## Sus scrofa RAI14 – Retinoic acid induced 14

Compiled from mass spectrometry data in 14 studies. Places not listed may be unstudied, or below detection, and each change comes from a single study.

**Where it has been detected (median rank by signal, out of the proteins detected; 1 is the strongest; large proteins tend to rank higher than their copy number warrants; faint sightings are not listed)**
  granulosa cells | #480 of 4300 (1 study)
  anterior pituitary cells | #1400 of 6400 (1 study)
  glomerulus | #710 of 1400 (1 study)
  endometrium | #1500 of 5100 (1 study)
  liver | #1700 of 5600 (1 study)
  kidney | #1400 of 3300 (1 study)
  right ventricle | #1800 of 5000 (1 study)
  right atrium | #1900 of 5200 (1 study)
  lung upper lobe | #1500 of 2900 (1 study)
  lung lower lobe | #1500 of 3200 (1 study)
  left ventricle | #1900 of 5000 (1 study)
  left atrium | #2100 of 5200 (1 study)
  IPEC-J2 cells (Sus scrofa with Salmonella enterica) | #1400 of 2100 (1 study)
  lung | #2200 of 4200 (2 studies, 1300 to 3100)
  lung | #2500 of 4600 (1 study)
  pancreatic ductal organoids | #4300 of 8300 (1 study)
  pancreas | #4000 of 6900 (1 study)